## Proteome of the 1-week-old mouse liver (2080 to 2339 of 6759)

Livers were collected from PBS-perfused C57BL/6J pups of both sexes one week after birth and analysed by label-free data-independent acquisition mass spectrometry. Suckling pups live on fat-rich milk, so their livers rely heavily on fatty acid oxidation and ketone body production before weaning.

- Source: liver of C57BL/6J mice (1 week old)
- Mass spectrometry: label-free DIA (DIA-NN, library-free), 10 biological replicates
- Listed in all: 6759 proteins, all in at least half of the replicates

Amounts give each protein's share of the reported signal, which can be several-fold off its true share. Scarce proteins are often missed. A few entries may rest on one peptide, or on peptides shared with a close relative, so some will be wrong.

gene,description,abundance (ppm),found_in
Dynll1,"Dynein light chain 1, cytoplasmic",47,10/10
Drg2,Developmentally-regulated GTP-binding protein 2,47,10/10
Ppil1,Peptidyl-prolyl cis-trans isomerase-like 1,47,10/10
Ube3a,Ubiquitin-protein ligase E3A,46,10/10
Xdh,Xanthine dehydrogenase/oxidase,46,10/10
Mpp1,55 kDa erythrocyte membrane protein,46,10/10
P3h1,Prolyl 3-hydroxylase 1,46,10/10
Pym1,Partner of Y14 and mago,46,10/10
Son,Protein SON,46,10/10
Vmp1,Vacuole membrane protein 1,46,10/10
Cbx1,Chromobox protein homolog 1,46,10/10
Adprh,ADP-ribosylhydrolase ARH1,46,10/10
Galk2,N-acetylgalactosamine kinase,46,10/10
Ptpa,Serine/threonine-protein phosphatase 2A activator,46,10/10
Kif13b,Kinesin family member 13B,46,10/10
Mrpl43,Large ribosomal subunit protein mL43,46,10/10
Vma21,Vacuolar ATPase assembly integral membrane protein Vma21,46,10/10
Mycbp,c-Myc-binding protein,46,10/10
Slc38a3,Sodium-coupled neutral amino acid transporter 3,46,10/10
Cd9,CD9 antigen,46,10/10
Stx12,Syntaxin-12,46,10/10
Ergic1,Endoplasmic reticulum-Golgi intermediate compartment protein 1,46,10/10
Ndufaf2,NADH dehydrogenase [ubiquinone] 1 alpha subcomplex assembly factor 2,46,10/10
Prmt5,Protein arginine N-methyltransferase 5,46,10/10
Lama2,Laminin subunit alpha-2,46,5/10
Mon2,Protein MON2 homolog,46,10/10
Pts,6-pyruvoyl tetrahydrobiopterin synthase,46,10/10
Arhgef12,Rho guanine nucleotide exchange factor 12,46,10/10
Man2c1,Alpha-mannosidase 2C1,46,10/10
Sbds,Ribosome maturation protein SBDS,46,10/10
Nadsyn1,Glutamine-dependent NAD(+) synthetase,45,10/10
Ptpn18,Tyrosine-protein phosphatase non-receptor type 18,45,7/10
Rfk,Riboflavin kinase,45,10/10
Chd4,Chromodomain-helicase-DNA-binding protein 4,45,10/10
Kif5b,Kinesin-1 heavy chain,45,10/10
Cdc5l,Cell division cycle 5-like protein,45,10/10
Emc1,ER membrane protein complex subunit 1,45,10/10
Ear2,Eosinophil cationic protein 2,45,10/10
Dnajc19,Mitochondrial import inner membrane translocase subunit TIM14,45,10/10
Numa1,Nuclear mitotic apparatus protein 1,45,10/10
Dnajc10,DnaJ homolog subfamily C member 10,45,10/10
Txnrd2,"Thioredoxin reductase 2, mitochondrial",45,10/10
Lsm7,U6 snRNA-associated Sm-like protein LSm7,45,10/10
Egfr,Epidermal growth factor receptor,45,10/10
Ubap2l,Ubiquitin-associated protein 2-like,45,10/10
Tsn,Translin,45,10/10
Inpp1,Inositol polyphosphate 1-phosphatase,45,10/10
Tor1aip2,Torsin-1A-interacting protein 2,45,10/10
Shpk,Sedoheptulokinase,45,10/10
Rhot1,Mitochondrial Rho GTPase 1,45,10/10
Coa3,"Cytochrome c oxidase assembly factor 3 homolog, mitochondrial",45,10/10
Mrpl38,Large ribosomal subunit protein mL38,45,10/10
Nop58,Nucleolar protein 58,45,10/10
Osgep,tRNA N6-adenosine threonylcarbamoyltransferase,45,10/10
Mcat,"Malonyl-CoA-acyl carrier protein transacylase, mitochondrial",45,10/10
Vamp8,Vesicle-associated membrane protein 8,45,10/10
Ggact,Gamma-glutamylaminecyclotransferase,45,10/10
Acp2,Lysosomal acid phosphatase,45,10/10
Pm20d1,N-fatty-acyl-amino acid synthase/hydrolase PM20D1,45,10/10
Mcm6,DNA replication licensing factor MCM6,45,10/10
Gfpt1,Glutamine--fructose-6-phosphate aminotransferase [isomerizing] 1,45,10/10
Slk,STE20-like serine/threonine-protein kinase,45,10/10
Xrn2,5'-3' exoribonuclease 2,44,10/10
Arpc5l,Actin-related protein 2/3 complex subunit 5-like protein,44,10/10
Edf1,Endothelial differentiation-related factor 1,44,10/10
Cdh1,Cadherin-1,44,10/10
Slc25a42,Mitochondrial coenzyme A transporter SLC25A42,44,10/10
Pfdn6,Prefoldin subunit 6,44,10/10
Sec23ip,SEC23-interacting protein,44,10/10
Usp10,Ubiquitin carboxyl-terminal hydrolase 10,44,10/10
Tgm1,Protein-glutamine gamma-glutamyltransferase K,44,10/10
Ppox,Protoporphyrinogen oxidase,44,10/10
Purb,Transcriptional regulator protein Pur-beta,44,10/10
Mbnl2,Muscleblind-like protein 2,44,10/10
Cisd3,"CDGSH iron-sulfur domain-containing protein 3, mitochondrial",44,10/10
Nfs1,Cysteine desulfurase,44,10/10
Bnip1,Vesicle transport protein SEC20,44,10/10
Cd44,CD44 antigen,44,10/10
Sorbs1,Sorbin and SH3 domain-containing protein 1,44,10/10
Slc26a1,Sulfate anion transporter 1,44,10/10
Cdipt,CDP-diacylglycerol--inositol 3-phosphatidyltransferase,44,10/10
Grb2,Growth factor receptor-bound protein 2,44,10/10
Eml4,Echinoderm microtubule-associated protein-like 4,44,10/10
Ppt2,Lysosomal thioesterase PPT2,44,10/10
Abcb7,"Iron-sulfur clusters transporter ABCB7, mitochondrial",44,10/10
Opa1,"Dynamin-like GTPase OPA1, mitochondrial",44,10/10
Mbd1,Methyl-CpG-binding domain protein 1,44,9/10
Ipo5,Importin-5,44,10/10
Emc2,ER membrane protein complex subunit 2,43,10/10
Tspan31,Tetraspanin-31,43,10/10
Ube2l6,Ubiquitin/ISG15-conjugating enzyme E2 L6,43,10/10
Mrps9,Small ribosomal subunit protein uS9m,43,10/10
Bclaf1,Bcl-2-associated transcription factor 1,43,10/10
Cr1l,Complement component receptor 1-like protein,43,10/10
Srsf9,Serine/arginine-rich splicing factor 9,43,10/10
Lyplal1,Lysophospholipase-like protein 1,43,10/10
Vps25,Vacuolar protein-sorting-associated protein 25,43,10/10
Snx1,Sorting nexin-1,43,10/10
Mia2,Melanoma inhibitory activity protein 2,43,10/10
Napsa,Napsin-A,43,10/10
Mavs,Mitochondrial antiviral-signaling protein,43,10/10
Lamc1,Laminin subunit gamma-1,43,10/10
Sypl1,Synaptophysin-like protein 1,43,10/10
Nfu1,"NFU1 iron-sulfur cluster scaffold homolog, mitochondrial",43,10/10
Ctsf,Cathepsin F,43,10/10
Mien1,Migration and invasion enhancer 1,43,10/10
Acot3,Acyl-coenzyme A thioesterase 3,43,10/10
Acot1,Acyl-coenzyme A thioesterase 1,43,10/10
Gmip,GEM-interacting protein,43,10/10
Cops5,COP9 signalosome complex subunit 5,43,10/10
Or52z14,Olfactory receptor,43,7/10
Nipsnap2,Protein NipSnap homolog 2,43,10/10
Ccar2,Cell cycle and apoptosis regulator protein 2,43,10/10
Acbd5,Acyl-CoA-binding domain-containing protein 5,43,10/10
Agk,"Acylglycerol kinase, mitochondrial",43,10/10
Ppm1g,Protein phosphatase 1G,43,10/10
Cfh,Complement factor H,43,10/10
Tmem247,Transmembrane protein 247,43,9/10
Gatm,"Glycine amidinotransferase, mitochondrial",43,10/10
Smarca5,SWI/SNF-related matrix-associated actin-dependent regulator of chromatin subfamily A member 5,42,10/10
Timm17b,Mitochondrial import inner membrane translocase subunit Tim17-B,42,10/10
Ankfy1,Rabankyrin-5,42,10/10
Cct6b,T-complex protein 1 subunit zeta-2,42,9/10
Pacsin2,Protein kinase C and casein kinase substrate in neurons protein 2,42,10/10
Synj2bp,Synaptojanin-2-binding protein,42,10/10
Gad1,Glutamate decarboxylase 1,42,6/10
Emc8,ER membrane protein complex subunit 8,42,10/10
Cpne1,Copine-1,42,10/10
Puf60,Poly(U)-binding-splicing factor PUF60,42,10/10
Vta1,Vacuolar protein sorting-associated protein VTA1 homolog,42,10/10
Ttll12,Tubulin--tyrosine ligase-like protein 12,42,10/10
Ddx21,Nucleolar RNA helicase 2,42,10/10
Slfn5,Schlafen family member 5,42,10/10
Lclat1,Lysocardiolipin acyltransferase 1,42,10/10
Cd81,CD81 antigen,42,10/10
Abcc2,ATP-binding cassette sub-family C member 2,42,10/10
Zyx,Zyxin,42,10/10
Cyp2f2,Cytochrome P450 2F2,42,10/10
Itga5,Integrin alpha-5,42,10/10
Snx9,Sorting nexin-9,42,10/10
Atl2,Atlastin-2,42,10/10
Acsf3,"Malonate--CoA ligase ACSF3, mitochondrial",42,10/10
Cdc42bpb,Serine/threonine-protein kinase MRCK beta,42,10/10
Hdac1,Histone deacetylase 1,42,10/10
Ddx39a,ATP-dependent RNA helicase DDX39A,42,10/10
Man1a1,"Mannosyl-oligosaccharide 1,2-alpha-mannosidase IA",42,10/10
Yars2,"Tyrosine--tRNA ligase, mitochondrial",42,10/10
Kdm3b,Lysine-specific demethylase 3B,42,10/10
Zcchc8,Zinc finger CCHC domain-containing protein 8,42,9/10
Emc7,Endoplasmic reticulum membrane protein complex subunit 7,42,10/10
Stim1,Stromal interaction molecule 1,41,10/10
Sar1a,Small COPII coat GTPase SAR1A,41,10/10
Hmox2,Heme oxygenase 2,41,10/10
Add1,Alpha-adducin,41,10/10
Nsun2,RNA cytosine C(5)-methyltransferase NSUN2,41,10/10
Mcm7,DNA replication licensing factor MCM7,41,10/10
Phox2b,Paired mesoderm homeobox protein 2B,41,10/10
Gbp7,Guanylate-binding protein 7,41,10/10
Dync1li1,Cytoplasmic dynein 1 light intermediate chain 1,41,10/10
Ptgs1,Prostaglandin G/H synthase 1,41,10/10
Usp4,Ubiquitin carboxyl-terminal hydrolase 4,41,10/10
Plce1,"1-phosphatidylinositol 4,5-bisphosphate phosphodiesterase epsilon-1",41,8/10
Cobll1,Cordon-bleu protein-like 1,41,10/10
Huwe1,E3 ubiquitin-protein ligase HUWE1,41,10/10
Coro7,Coronin-7,41,10/10
Osbp,Oxysterol-binding protein 1,41,10/10
Tcirg1,V-type proton ATPase subunit a,41,10/10
Cd68,Macrosialin,41,10/10
Srp14,Signal recognition particle 14 kDa protein,41,10/10
Fam98b,Protein FAM98B,41,10/10
Lamb1,Laminin subunit beta-1,41,10/10
Dtymk,Thymidylate kinase,41,10/10
Atp13a1,Endoplasmic reticulum transmembrane helix translocase,41,10/10
Gba1,Lysosomal acid glucosylceramidase,41,10/10
Pdhx,"Pyruvate dehydrogenase protein X component, mitochondrial",41,10/10
Cops8,COP9 signalosome complex subunit 8,41,10/10
Arhgef7,Rho guanine nucleotide exchange factor 7,40,10/10
Hmga1,High mobility group protein HMG-I/HMG-Y,40,10/10
Nagk,N-acetyl-D-glucosamine kinase,40,10/10
Rap2c,Ras-related protein Rap-2c,40,10/10
Tm7sf2,Delta(14)-sterol reductase TM7SF2,40,10/10
Gnas,Guanine nucleotide-binding protein G(s) subunit alpha isoforms XLas,40,10/10
Eml2,Echinoderm microtubule-associated protein-like 2,40,10/10
Aimp2,Aminoacyl tRNA synthase complex-interacting multifunctional protein 2,40,10/10
Mrpl17,Large ribosomal subunit protein bL17m,40,10/10
Snrnp40,U5 small nuclear ribonucleoprotein 40 kDa protein,40,10/10
Adsl,Adenylosuccinate lyase,40,10/10
Nif3l1,NIF3-like protein 1,40,10/10
Rprd1b,Regulation of nuclear pre-mRNA domain-containing protein 1B,40,10/10
Aars2,"Alanine--tRNA ligase, mitochondrial",40,10/10
Apip,Methylthioribulose-1-phosphate dehydratase,40,10/10
Pclo,Protein piccolo,40,8/10
Abhd11,sn-1-specific diacylglycerol lipase ABHD11,40,10/10
Tor1aip1,Torsin-1A-interacting protein 1,40,10/10
Bbs1,BBSome complex member BBS1,40,8/10
Atp1a3,Sodium/potassium-transporting ATPase subunit alpha-3,40,7/10
Cdk5rap3,CDK5 regulatory subunit-associated protein 3,40,10/10
Mrpl22,Large ribosomal subunit protein uL22m,40,10/10
Atp6ap1,V-type proton ATPase subunit S1,40,10/10
Dusp23,Dual specificity protein phosphatase 23,40,10/10
Bax,Apoptosis regulator BAX,40,10/10
Mia3,Transport and Golgi organization protein 1 homolog,39,10/10
Eef1a2,Elongation factor 1-alpha 2,39,5/10
Acyp1,Acylphosphatase-1,39,10/10
Dcaf8,DDB1- and CUL4-associated factor 8,39,10/10
Hgs,Hepatocyte growth factor-regulated tyrosine kinase substrate,39,10/10
Prtn3,Myeloblastin,39,9/10
Mtx2,Metaxin-2,39,10/10
Atxn2l,Ataxin-2-like protein,39,10/10
Cops7a,COP9 signalosome complex subunit 7a,39,10/10
Oxsm,"3-oxoacyl-[acyl-carrier-protein] synthase, mitochondrial",39,10/10
Mrpl47,Large ribosomal subunit protein uL29m,39,10/10
Tpd52,Tumor protein D52,39,10/10
Tpr,Nucleoprotein TPR,39,10/10
Hck,Tyrosine-protein kinase HCK,39,10/10
Sf3a2,Splicing factor 3A subunit 2,39,10/10
Rev1,DNA repair protein REV1,39,10/10
Rrm1,Ribonucleoside-diphosphate reductase large subunit,39,10/10
Ykt6,Synaptobrevin homolog YKT6,39,10/10
Cdk5,Cyclin-dependent kinase 5,39,10/10
Tpk1,Thiamine pyrophosphokinase 1,39,10/10
Mrpl23,Large ribosomal subunit protein uL23m,39,10/10
Jup,Junction plakoglobin,39,10/10
Ppp6c,Serine/threonine-protein phosphatase 6 catalytic subunit,39,10/10
Pld4,5'-3' exonuclease PLD4,39,10/10
Lamtor2,Ragulator complex protein LAMTOR2,39,10/10
Ddah2,Putative hydrolase DDAH2,39,10/10
Tex264,Testis-expressed protein 264 homolog,39,10/10
Eif2b5,Translation initiation factor eIF2B subunit epsilon,39,10/10
F2rl2,Proteinase-activated receptor 3,39,10/10
Afmid,Kynurenine formamidase,39,10/10
Psme3,Proteasome activator complex subunit 3,39,10/10
Chchd4,Mitochondrial intermembrane space import and assembly protein 40,39,10/10
H2-T23,"H-2 class I histocompatibility antigen, D-37 alpha chain",39,10/10
Psmg1,Proteasome assembly chaperone 1,38,10/10
Dnajc8,DnaJ homolog subfamily C member 8,38,10/10
L1cam,Neural cell adhesion molecule L1,38,6/10
Rnf20,E3 ubiquitin-protein ligase BRE1A,38,10/10
Col24a1,Collagen alpha-1(XXIV) chain,38,8/10
Sra1,Steroid receptor RNA activator 1,38,10/10
Bin1,Myc box-dependent-interacting protein 1,38,10/10
Cox20,"Cytochrome c oxidase assembly protein COX20, mitochondrial",38,10/10
Ogdhl,Oxoglutarate dehydrogenase (succinyl-transferring),38,10/10
Gtf2i,General transcription factor II-I,38,10/10
Nox3,NADPH oxidase 3,38,7/10
Rpa2,Replication protein A 32 kDa subunit,38,10/10
Copg2,Coatomer subunit gamma-2,38,10/10
Inhca,Inhibitor of carbonic anhydrase,38,10/10
Atxn10,Ataxin-10,38,10/10
Memo1,Protein MEMO1,38,10/10
Rab21,Ras-related protein Rab-21,38,10/10
Actl6a,Actin-like protein 6A,38,10/10
Dtx3l,E3 ubiquitin-protein ligase DTX3L,38,10/10
Atxn7l3b,Ataxin-7-like protein 3B,38,10/10
Ipo7,Importin-7,38,10/10
Hcfc1,Host cell factor 1,38,10/10
Aga,N(4)-(beta-N-acetylglucosaminyl)-L-asparaginase,38,10/10
Emid1,EMI domain-containing protein 1,38,9/10
L3hypdh,Trans-L-3-hydroxyproline dehydratase,38,10/10
Myo1e,Unconventional myosin-Ie,38,10/10